CAR 18:3

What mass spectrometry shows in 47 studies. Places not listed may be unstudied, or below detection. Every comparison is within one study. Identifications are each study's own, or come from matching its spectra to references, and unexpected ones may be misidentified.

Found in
- liver (Mus musculus)	6 studies
- blood plasma (Homo sapiens)	5 studies
- blood serum (Homo sapiens)	3 studies
- skeletal muscle (Mus musculus)	3 studies
- blood plasma (Mus musculus)	3 studies
- heart (Mus musculus)	3 studies
- blood (Homo sapiens)	2 studies
- left ventricle (Homo sapiens)	2 studies
- blood serum (Mus musculus)	2 studies
- feces (Mus musculus)	2 studies
- lung (Mus musculus)	2 studies
- liver (Rattus norvegicus)	2 studies
- larva (Danio rerio)	1 study
- skeletal muscle (Danio rerio)	1 study
- head (Drosophila melanogaster)	1 study
- GSC 8-11 cells (Homo sapiens)	1 study
- skeletal muscle (Homo sapiens)	1 study
- muscle (Homo sapiens)	1 study
- fibroblasts (Homo sapiens)	1 study
- subcutaneous adipose tissue (Homo sapiens)	1 study
- visceral adipose tissue (Homo sapiens)	1 study
- jejunum lumen (Homo sapiens)	1 study
- liver (Homo sapiens)	1 study
- adrenal gland (Mus musculus)	1 study
- brown adipose tissue (Mus musculus)	1 study
- quadriceps muscle (Mus musculus)	1 study
- bone marrow (Mus musculus)	1 study
- epididymal adipose tissue (Mus musculus)	1 study
- cerebral cortex (Mus musculus)	1 study
- soft tissue sarcoma (Mus musculus)	1 study
- skeletal muscle (tibialis anterior) (Mus musculus)	1 study
- skeletal muscle (upper arm) (Mus musculus)	1 study
- retina (Mus musculus)	1 study
- small intestine (Mus musculus)	1 study
- kidney (Mus musculus)	1 study
- liver tumor (Mus musculus)	1 study
- CD8+ T cells (Mus musculus)	1 study
- blood serum (Rattus norvegicus)	1 study
- heart (Rattus norvegicus)	1 study
- kidney (Rattus norvegicus)	1 study
- blood plasma (Rattus norvegicus)	1 study

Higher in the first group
- streptozotocin-induced diabetes (16 weeks) vs non-diabetic vehicle [blood plasma of adult male FVB/NJ mice]: 2-fold (n=6)
- immediately after race walking vs before exercise [serum of male student race walkers]: 2.1-fold (n=19)
- immediately after race walk vs before race walk [serum of male student race-walking athletes]: 2.2-fold (n=19)
- G6pd knockout vs G6pd control [activated splenic naive CD8+ T cells from male C57BL/6J mice, cultured with anti-CD3, anti-CD28 and IL-2 for 24 h]: 6-fold (n=3)
- Gclc knockout vs wild type, both treated with tamoxifen [liver of adult mice with floxed Gclc treated with tamoxifen]: 2.6-fold (n=4)
- GalNAc-siChREBP vs GalNAc-siCtrl [liver of male obese-prone CD Sprague Dawley rats fed a high-fat/high-sucrose diet]: 3.5-fold (n=4)

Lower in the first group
- night (ZT17) vs day (ZT5) in db/m mice [EDTA blood plasma of 10-month-old male db/m mice]: 2.3-fold (n=3)
- aged (112 weeks) vs young (8 weeks) [cerebral cortex of male C57BL/6J mice]: 1.6-fold (n=5)
- grain-based chow vs low-fiber purified diet, both with anti-PD-1 [feces of female C57BL/6J mice bearing subcutaneous tumors]: 4-fold (n=6)
- high-cellulose purified diet vs low-fiber purified diet, both with anti-PD-1 [feces of female C57BL/6J mice bearing subcutaneous tumors]: 4.6-fold (n=6)
- 5 days low serum vs standard culture, patient fibroblasts [cultured human fibroblasts from patients]: 16-fold (n=7)
- ACADM knockdown (shACADM4) vs scrambled shRNA [human GSC 8-11 glioblastoma stem-like cells]: 2.6-fold (n=4, technical repeats)
- ACADM shRNA knockdown vs scrambled shRNA [human GSC 8-11 glioma stem cells]: 2.1-fold (n=4, technical repeats)
- VLCAD knockout vs wild type, both on chow diet and fed [hearts of seven-month-old male mice on a chow diet, fed]: 2.4-fold (n=9)
- high vs low adipose fatty acid release rate [skeletal muscle biopsies from obese adults]: 2.1-fold (n=8)